Sulfate adenylyltransferase subunit 2 (cysD), Cupriavidus necator

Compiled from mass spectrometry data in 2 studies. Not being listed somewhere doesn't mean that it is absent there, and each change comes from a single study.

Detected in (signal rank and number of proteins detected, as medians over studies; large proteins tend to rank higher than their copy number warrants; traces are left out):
- cultured cells; rank 820 of 3100 (2 studies, 700 to 940)

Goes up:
- Cupriavidus necator H16 cells from substrate-limited chemostats; dilution rate 0.25 per h vs 0.05 per h, both fructose-limited: 3.6x (n=4)

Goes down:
- Cupriavidus necator H16 strain 2071 autotrophic cultures; 5% CO2 vs 0.05% CO2: 2.2x (n=3)